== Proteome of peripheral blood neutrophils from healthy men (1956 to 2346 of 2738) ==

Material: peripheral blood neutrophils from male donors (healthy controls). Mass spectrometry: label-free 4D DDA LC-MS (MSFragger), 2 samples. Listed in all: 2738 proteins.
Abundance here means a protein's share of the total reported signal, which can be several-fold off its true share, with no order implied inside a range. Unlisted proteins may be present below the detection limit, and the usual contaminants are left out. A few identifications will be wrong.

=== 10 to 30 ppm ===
A0A5C2G167 (IGL c3011_light_IGKV1-5_IGKJ2); A8K973 (cDNA FLJ77998, highly similar to Homo sapiens synaptotagmin-like 4 (granuphilin-a), mRNA); AATK (Serine/threonine-protein kinase LMTK1); ABCA13 (ATP-binding cassette sub-family A member 13); ABHD14B (Putative protein-lysine deacylase ABHD14B); ACIN1 (Apoptotic chromatin condensation inducer in the nucleus); ACTR1B (Beta-centractin); AGFG1 (Arf-GAP domain and FG repeat-containing protein 1).
AGPAT1 (1-acyl-sn-glycerol-3-phosphate acyltransferase alpha); AGTPBP1 (Cytosolic carboxypeptidase 1); AHCYL1 (Adenosylhomocysteinase); AK1 (Adenylate kinase isoenzyme 1); AKAP13 (A-kinase anchor protein 13); AKT1 (RAC-alpha serine/threonine-protein kinase); ALG1 (Chitobiosyldiphosphodolichol beta-mannosyltransferase); ALG2 (Alpha-1,3/1,6-mannosyltransferase ALG2).
ALYREF (THO complex subunit 4); ANKRD22 (Ankyrin repeat domain-containing protein 22); AP2A2 (AP-2 complex subunit alpha-2); AP2S1 (AP-2 complex subunit sigma); APBB1IP (Amyloid beta A4 precursor protein-binding family B member 1-interacting protein); APH1A (Gamma-secretase subunit APH-1A); APIP (Methylthioribulose-1-phosphate dehydratase); AQP1 (Aquaporin-1).
ARHGAP26 (Rho GTPase-activating protein 26); ARMC8 (Armadillo repeat-containing protein 8); ARPC5L (Actin-related protein 2/3 complex subunit 5-like protein); ARRDC1 (Arrestin domain-containing protein 1); ATP2C1 (Calcium-transporting ATPase type 2C member 1); ATP6V0A2 (V-type proton ATPase 116 kDa subunit a 2); ATP6V1D (V-type proton ATPase subunit D); B2RE74 (fructose-bisphosphatase).
B3KTE6 (cDNA FLJ38139 fis, clone D9); B3KUE6 (cDNA FLJ39696 fis, clone SMINT2011033, highly similar to Sorting and assembly machinery component 50 homolog); B3KVU7 (cDNA FLJ41544 fis, clone CERVX2002430, highly similar to Vesicle-associated membrane protein-associated protein B/C); B3KY63 (DNA helicase); B4DHF7 (cDNA FLJ50409, highly similar to Transforming acidic coiled-coil-containing protein 1); B4DHT9 (cDNA FLJ58812, highly similar to Endoplasmin (Heat shock protein 90kDa beta member 1)); B4DZH6 (cDNA FLJ56474, highly similar to Histone deacetylase 6); B4DZT3 (cDNA FLJ50934, highly similar to Lamin-B1).
B4E3H3 (Phosphoinositide phospholipase C); B7Z4C7 (cDNA FLJ57321, moderately similar to Moesin); B7Z5V6 (cDNA FLJ57046, highly similar to Lysosomal alpha-glucosidase); BABAM1 (BRISC and BRCA1-A complex member 1); BABAM2 (BRISC and BRCA1-A complex member 2); BCLAF1 (Bcl-2-associated transcription factor 1); BDH1 (D-beta-hydroxybutyrate dehydrogenase, mitochondrial); BECN1 (Beclin-1).
BLMH (Bleomycin hydrolase); BLVRA (Biliverdin reductase A); BMX (Cytoplasmic tyrosine-protein kinase BMX); BORCS8 (BLOC-1-related complex subunit 8); BPGM (Bisphosphoglycerate mutase); BRD3 (Bromodomain-containing protein 3); BROX (BRO1 domain-containing protein BROX); BTN2A1 (Butyrophilin subfamily 2 member A1).
C16orf54 (Transmembrane protein C16orf54); C1RL (Complement C1r subcomponent-like protein); C2CD5 (C2 domain-containing protein 5); CAPN2 (Calpain-2 catalytic subunit); CARHSP1 (Calcium-regulated heat-stable protein 1); CARM1 (Histone-arginine methyltransferase CARM1); CASP1 (Caspase-1); CCS (Copper chaperone for superoxide dismutase).
CD37 (Leukocyte antigen CD37); CD93 (Complement component C1q receptor); CDC37 (Hsp90 co-chaperone Cdc37); CDK11B (Cyclin dependent kinase 11B); CDK5RAP3 (CDK5 regulatory subunit-associated protein 3); CDV3 (Protein CDV3 homolog); CEBPE (CCAAT/enhancer-binding protein epsilon); CEP97 (Centrosomal protein of 97 kDa).
CERS2 (Ceramide synthase 2); CERT1 (Ceramide transfer protein); CHMP1A (Charged multivesicular body protein 1a); CHMP3 (Charged multivesicular body protein 3); CLPB (Mitochondrial disaggregase); CLPTM1 (Putative lipid scramblase CLPTM1); CNDP2 (Cytosolic non-specific dipeptidase); COMMD10 (COMM domain-containing protein 10).
COPE (Coatomer subunit epsilon); COPS3 (COP9 signalosome complex subunit 3); COPS5 (COP9 signalosome complex subunit 5); COPS6 (COP9 signalosome complex subunit 6); COPS8 (COP9 signalosome complex subunit 8); COQ9 (Ubiquinone biosynthesis protein COQ9, mitochondrial); CPOX (Oxygen-dependent coproporphyrinogen-III oxidase, mitochondrial); CRISP3 (Cysteine-rich secretory protein 3).
CRNKL1 (Crooked neck-like protein 1); CRYBG1 (Beta/gamma crystallin domain-containing protein 1); CRYZ (Quinone oxidoreductase); CSF2RB (Cytokine receptor common subunit beta); CSF3R (Granulocyte colony-stimulating factor receptor); CSNK2A2 (Casein kinase II subunit alpha'); CTNNBL1 (Beta-catenin-like protein 1); CTTN (Src substrate cortactin).
CXCR1 (C-X-C chemokine receptor type 1); CYBRD1 (Plasma membrane ascorbate-dependent reductase CYBRD1); DAPK2 (Death-associated protein kinase 2); DCTN5 (Dynactin subunit 5); DDI2 (Protein DDI1 homolog 2); DDT (D-dopachrome decarboxylase); DERL1 (Derlin-1); DERL2 (Derlin-2).
DGLUCY (D-glutamate cyclase, mitochondrial); DHODH (Dihydroorotate dehydrogenase (quinone), mitochondrial); DHRS4 (Dehydrogenase/reductase SDR family member 4); DKFZp781E0833 (Uncharacterized protein DKFZp781E0833); DNPEP (Aspartyl aminopeptidase); DPEP2 (Dipeptidase 2); DSTN (Destrin); DUSP3 (Dual specificity protein phosphatase 3).
E2k (Dihydrolipoyllysine-residue succinyltransferase component of 2-oxoglutarate dehydrogenase complex, mitochondrial); EBP (3-beta-hydroxysteroid-Delta(8),Delta(7)-isomerase); ECHDC1 (Ethylmalonyl-CoA decarboxylase); EIF2AK2 (Interferon-induced, double-stranded RNA-activated protein kinase); EIF3J (Eukaryotic translation initiation factor 3 subunit J); EIF4B (Eukaryotic translation initiation factor 4B); EIF4G1 (Eukaryotic translation initiation factor 4 gamma 1); EIPR1 (EARP and GARP complex-interacting protein 1).
ERGIC1 (Endoplasmic reticulum-Golgi intermediate compartment protein 1); EVI2A (Protein EVI2A); EXOC1 (Exocyst complex component 1); EXOC3 (Exocyst complex component 3); FAM63A (Ubiquitin carboxyl-terminal hydrolase); FBL (rRNA 2'-O-methyltransferase fibrillarin); FCGR2A (Low affinity immunoglobulin gamma Fc region receptor II-a); FCGR3A (Low affinity immunoglobulin gamma Fc region receptor III-A).
FHIP2A (FHF complex subunit HOOK interacting protein 2A); FHOD1 (FH1/FH2 domain-containing protein 1); FKBP5 (Peptidyl-prolyl cis-trans isomerase FKBP5); FKBP8 (Peptidyl-prolyl cis-trans isomerase FKBP8); FRYL (Protein furry homolog-like); FUBP3 (Far upstream element-binding protein 3); FXN (Frataxin, mitochondrial); GET3 (ATPase GET3).
GIT2 (ARF GTPase-activating protein GIT2); GLG1 (Golgi apparatus protein 1); GLO1 (Lactoylglutathione lyase); GMPPA (Mannose-1-phosphate guanylyltransferase regulatory subunit alpha); GNA15 (Guanine nucleotide-binding protein subunit alpha-15); GOLGA2 (Golgin subfamily A member 2); GPX4 (Phospholipid hydroperoxide glutathione peroxidase GPX4); GRK2 (Beta-adrenergic receptor kinase 1).
GSN (Gelsolin); GSS (Glutathione synthetase); HACD3 (Very-long-chain (3R)-3-hydroxyacyl-CoA dehydratase 3); hCG_1745555 (HCG1745555, isoform CRA_b); HEBP1 (Heme-binding protein 1); HERC4 (Probable E3 ubiquitin-protein ligase HERC4); HINT2 (Adenosine 5'-monophosphoramidase HINT2); HLA-B (HLA class I histocompatibility antigen, B alpha chain).
HMOX2 (Heme oxygenase 2); HSPB1 (Heat shock protein beta-1); HSPE1-MOB4 (10 kDa heat shock protein, mitochondrial); HSpTB1 (Beta-spectrin); ICAM1 (Intercellular adhesion molecule 1); IDH3B (Isocitrate dehydrogenase [NAD] subunit beta, mitochondrial); IGSF6 (Immunoglobulin superfamily member 6); IKBKG (NF-kappa-B essential modulator).
ILVBL (2-hydroxyacyl-CoA lyase 2); IPCEF1 (Interactor protein for cytohesin exchange factors 1); ITGA2 (Integrin alpha-2); ITPR1 (Inositol 1,4,5-trisphosphate-gated calcium channel ITPR1); JAGN1 (Protein jagunal homolog 1); JUP (Junction plakoglobin); KGD4 (Alpha-ketoglutarate dehydrogenase component 4); KIF2A (Kinesin-like protein KIF2A).
KNG1 (Kininogen-1); KPNA6 (Importin subunit alpha-7); LAMTOR2 (Ragulator complex protein LAMTOR2); LAMTOR5 (Ragulator complex protein LAMTOR5); LANCL1 (Glutathione S-transferase LANCL1); LGALSL (Galectin-related protein); LMF2 (Lipase maturation factor 2); LPGAT1 (Acyl-CoA:lysophosphatidylglycerol acyltransferase 1).
LRRC57 (Leucine-rich repeat-containing protein 57); MAFG (Transcription factor MafG); MAN2B2 (Epididymis-specific alpha-mannosidase); MAP3K2 (Mitogen-activated protein kinase kinase kinase 2); MAPRE2 (Microtubule-associated protein RP/EB family member 2); MAT2B (Methionine adenosyltransferase 2 subunit beta); MCCC2 (Methylcrotonoyl-CoA carboxylase beta chain, mitochondrial); MECP2 (Methyl-CpG-binding protein 2).
MELTF (Melanotransferrin); MFF (Mitochondrial fission factor); MFSD1 (Lysosomal dipeptide transporter MFSD1); MGAT1 (Alpha-1,3-mannosyl-glycoprotein 2-beta-N-acetylglucosaminyltransferase); MOB1B (MOB kinase activator 1B); MPEG1 (Macrophage-expressed gene 1 protein); MTAP (S-methyl-5'-thioadenosine phosphorylase); MTMR1 (Phosphatidylinositol-3-phosphate phosphatase MTMR1).
MX1 (Interferon-induced GTP-binding protein Mx1); MYCBP (c-Myc-binding protein); N4BP1 (NEDD4-binding protein 1); NAA10 (N-alpha-acetyltransferase 10); NAA15 (N-alpha-acetyltransferase 15, NatA auxiliary subunit); NAE1 (NEDD8-activating enzyme E1 regulatory subunit); NANS (N-acetylneuraminate-9-phosphate synthase); NDUFB5 (NADH dehydrogenase [ubiquinone] 1 beta subcomplex subunit 5, mitochondrial).
NDUFS4 (NADH dehydrogenase [ubiquinone] iron-sulfur protein 4, mitochondrial); NFU1 (NFU1 iron-sulfur cluster scaffold homolog, mitochondrial); NHSL2 (NHS-like protein 2); NIPBL (Nipped-B-like protein); NIT2 (Omega-amidase NIT2); NLRC5 (Protein NLRC5); NPLOC4 (Nuclear protein localization protein 4 homolog); NQO2 (Ribosyldihydronicotinamide dehydrogenase [quinone]).
NRF1 (Nuclear respiratory factor 1); NSUN2 (RNA cytosine C(5)-methyltransferase NSUN2); NUDT5 (ADP-sugar pyrophosphatase); NUP133 (Nuclear pore complex protein Nup133); NUP37 (Nucleoporin Nup37); NUP58 (Nucleoporin p58/p45); NUP85 (Nuclear pore complex protein Nup85); OGFR (Opioid growth factor receptor).
OSBP (Oxysterol-binding protein 1); OSGEP (tRNA N6-adenosine threonylcarbamoyltransferase); OTUB1 (Ubiquitin thioesterase OTUB1); PAF1 (RNA polymerase II-associated factor 1 homolog); PAFAH1B2 (Platelet-activating factor acetylhydrolase IB subunit alpha2); PAK2 (Serine/threonine-protein kinase PAK 2); PCYOX1L (Prenylcysteine oxidase 1-like); PDHX (Pyruvate dehydrogenase protein X component, mitochondrial).
PEX11B (Peroxisomal membrane protein 11B); PIGK (GPI-anchor transamidase); PIK3C3 (Phosphatidylinositol 3-kinase catalytic subunit type 3); PIP4K2B (Phosphatidylinositol 5-phosphate 4-kinase type-2 beta); PITHD1 (PITH domain-containing protein 1); PITRM1 (Presequence protease, mitochondrial); PKM2 (Pyruvate kinase); PLAUR (Urokinase plasminogen activator surface receptor).
PLXDC2 (Plexin domain-containing protein 2); PNPLA6 (Patatin like phospholipase domain containing 6); POLR2J3 (DNA-directed RNA polymerase II subunit RPB11-b2); POR (NADPH--cytochrome P450 reductase); PPM1B (Protein phosphatase 1B); PPP1R18 (Phostensin); PPP4R1 (Serine/threonine-protein phosphatase 4 regulatory subunit 1); PRKD2 (Protein kinase D2).
PRMT5 (Protein arginine N-methyltransferase 5); PRPF4 (U4/U6 small nuclear ribonucleoprotein Prp4); PRPS2 (Ribose-phosphate pyrophosphokinase 2); PSD4 (PH and SEC7 domain-containing protein 4); PSEN1 (Presenilin-1); PSMD5 (26S proteasome non-ATPase regulatory subunit 5); PSMD9 (26S proteasome non-ATPase regulatory subunit 9); PTBP3 (Polypyrimidine tract-binding protein 3).
PTPA (Serine/threonine-protein phosphatase 2A activator); PTPN1 (Tyrosine-protein phosphatase non-receptor type 1); PTPN12 (Tyrosine-protein phosphatase non-receptor type 12); PTPN9 (Tyrosine-protein phosphatase non-receptor type 9); PTPRCAP (Protein tyrosine phosphatase receptor type C-associated protein); Q5J8M4 (Migration-inducing gene 14); Q8NFH7 (Proliferation-inducing ligand APRIL); Q96T67 (TOB3).
QARS1 (Glutamine--tRNA ligase); QDPR (Dihydropteridine reductase); RAB33A (Ras-related protein Rab-33A); RAB3GAP1 (Rab3 GTPase-activating protein catalytic subunit); RAB6B (Ras-related protein Rab-6B); RAB6D (Ras-related protein Rab-6D); RABL6 (Rab-like protein 6); RAC1 (Ras-related C3 botulinum toxin substrate 1).
RANBP2 (E3 SUMO-protein ligase RanBP2); RANBP9 (Ran-binding protein 9); RASA2 (Ras GTPase-activating protein 2); RBBP5 (Retinoblastoma-binding protein 5); RBBP7 (Histone-binding protein RBBP7); RBCK1 (RanBP-type and C3HC4-type zinc finger-containing protein 1); RBM14 (RNA-binding protein 14); RBM15 (RNA-binding protein 15).
RBPJ (Recombining binding protein suppressor of hairless); RCC1 (Regulator of chromosome condensation); RFC4 (Replication factor C subunit 4); RGPD3 (RanBP2-like and GRIP domain-containing protein 3); RHEB (GTP-binding protein Rheb); RHOT1 (Mitochondrial Rho GTPase 1); RIPK1 (Receptor-interacting serine/threonine-protein kinase 1); RNF149 (E3 ubiquitin-protein ligase RNF149).
RNF170 (E3 ubiquitin-protein ligase RNF170); RNF20 (E3 ubiquitin-protein ligase BRE1A); RPA1 (Replication protein A 70 kDa DNA-binding subunit); RPL18A (Large ribosomal subunit protein eL20); RPL26 (Large ribosomal subunit protein uL24); RPL27 (Large ribosomal subunit protein eL27); RPL31 (Large ribosomal subunit protein eL31); RPL36A (Ribosomal protein L36a).
RPRD1B (Regulation of nuclear pre-mRNA domain-containing protein 1B); RPS6KA3 (Ribosomal protein S6 kinase alpha-3); RRBP1 (p180/ribosome receptor); S6BGE0 (IgG H chain); SAMM50 (Sorting and assembly machinery component 50 homolog); SCFD1 (Sec1 family domain-containing protein 1); SDF4 (45 kDa calcium-binding protein); SEC13 (Protein SEC13 homolog).
SEC61A1 (Protein transport protein Sec61 subunit alpha isoform 1); SEC62 (Translocation protein SEC62); SEL1L (Protein sel-1 homolog 1); SERBP1 (SERPINE1 mRNA-binding protein 1); SERPINE1 (Plasminogen activator inhibitor 1); SF3B4 (Splicing factor 3B subunit 4); SFN (14-3-3 protein sigma); SFXN3 (Sideroflexin-3).
SH3GL1 (Endophilin-A2); SIGMAR1 (Sigma non-opioid intracellular receptor 1); SIN3A (Paired amphipathic helix protein Sin3a); SIPA1 (Signal-induced proliferation-associated protein 1); SLC25A40 (Mitochondrial glutathione transporter SLC25A40); SLC27A4 (Long-chain fatty acid transport protein 4); SLC38A10 (Solute carrier family 38 member 10); SLC39A11 (Zinc transporter ZIP11).
SMU1 (WD40 repeat-containing protein SMU1); SNAPIN (SNARE-associated protein Snapin); SNF8 (Vacuolar-sorting protein SNF8); SNRPA1 (U2 small nuclear ribonucleoprotein A'); SNRPC (U1 small nuclear ribonucleoprotein C); SNRPE (Small nuclear ribonucleoprotein E); SNX1 (Sorting nexin-1); SNX18 (Sorting nexin-18).
SON (Protein SON); SP3 (Transcription factor Sp3); SPAG9 (C-Jun-amino-terminal kinase-interacting protein 4); SPTLC1 (Serine palmitoyltransferase 1); SRP68 (Signal recognition particle subunit SRP68); SRP72 (Signal recognition particle subunit SRP72); SRPK1 (SRSF protein kinase 1); SRSF2 (Serine/arginine-rich splicing factor 2).
SRSF5 (Serine/arginine-rich splicing factor 5); STARD3 (StAR related lipid transfer domain containing 3); STARD3NL (STARD3 N-terminal-like protein); STAT6 (Signal transducer and activator of transcription 6); STBD1 (Starch-binding domain-containing protein 1); STRIP1 (Striatin-interacting protein 1); STRN (Striatin); SUMF2 (Inactive C-alpha-formylglycine-generating enzyme 2).
SUPT6H (Transcription elongation factor SPT6); SVIL (Supervillin); SYMPK (Symplekin); SYNE3 (Nesprin-3); TANK (TRAF family member-associated NF-kappa-B activator); TAOK1 (Serine/threonine-protein kinase TAO1); TGFBRAP1 (Transforming growth factor-beta receptor-associated protein 1); THYN1 (Thymocyte nuclear protein 1).
TIMM44 (Mitochondrial import inner membrane translocase subunit TIM44); TIMM50 (Mitochondrial import inner membrane translocase subunit TIM50); TIMM9 (Mitochondrial import inner membrane translocase subunit Tim9); TIPRL (TIP41-like protein); TLR1 (Toll-like receptor 1); TM6SF1 (Transmembrane 6 superfamily member 1); TM9SF4 (Transmembrane 9 superfamily member 4); TMBIM6 (Bax inhibitor 1).
TNFAIP6 (Tumor necrosis factor-inducible gene 6 protein); TNFSF10 (Tumor necrosis factor ligand superfamily member 10); TNPO2 (Transportin 2 (Importin 3, karyopherin beta 2b), isoform CRA_b); TNPO3 (Transportin-3); TOMM40 (Mitochondrial import receptor subunit TOM40 homolog); TOMM70 (Mitochondrial import receptor subunit TOM70); TP53I3 (Quinone oxidoreductase PIG3); TRAF2 (TNF receptor-associated factor 2).
TRAPPC10 (Trafficking protein particle complex subunit 10); TRAPPC5 (Trafficking protein particle complex subunit 5); TRIM22 (E3 ubiquitin-protein ligase TRIM22); TRIM58 (E3 ubiquitin-protein ligase TRIM58); TTN (Titin); TTYH3 (Protein tweety homolog 3); TUBB4A (Tubulin beta 4A class IVa); TUBG1 (Tubulin gamma-1 chain).
TUBGCP2 (Gamma-tubulin complex component 2); U2AF1 (Splicing factor U2AF 35 kDa subunit); U2SURP (U2 snRNP-associated SURP motif-containing protein); UBA7 (Ubiquitin-like modifier-activating enzyme 7); UCHL3 (Ubiquitin carboxyl-terminal hydrolase isozyme L3); UFC1 (Ubiquitin-fold modifier-conjugating enzyme 1); UMAD1 (UBAP1-MVB12-associated (UMA)-domain containing protein 1); UNC45A (Protein unc-45 homolog A).
USP47 (Ubiquitin carboxyl-terminal hydrolase 47); UTRN (Utrophin); VMP1 (Vacuole membrane protein 1); VPS25 (Vacuolar protein-sorting-associated protein 25); VPS33B (Vacuolar protein sorting-associated protein 33B); VTI1B (Vesicle transport through interaction with t-SNAREs homolog 1B); WASHC1 (WASH complex subunit 1); WDR91 (WD repeat-containing protein 91).
XPNPEP1 (Xaa-Pro aminopeptidase 1); YBX1 (Y-box-binding protein 1); ZC3HAV1 (Zinc finger CCCH-type containing, antiviral 1); ZNF207 (BUB3-interacting and GLEBS motif-containing protein ZNF207); ZNF512 (Zinc finger protein 512); ZNF638 (Zinc finger protein 638); ZW10 (Centromere/kinetochore protein zw10 homolog).